**Trypanosoma brucei Tb927.1.1420 (conserved protein, unknown function)**

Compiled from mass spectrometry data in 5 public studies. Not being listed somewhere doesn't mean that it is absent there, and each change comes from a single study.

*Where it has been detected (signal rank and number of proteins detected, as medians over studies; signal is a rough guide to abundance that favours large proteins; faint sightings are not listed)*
  bloodstream-form parasites (Trypanosoma brucei brucei with Mus musculus); no. 1400 of 5300 (1 study)
  cultured cells; no. 1400 of 3700 (3 studies, 1300 to 1800)
  bloodstream form; no. 2600 of 3900 (1 study)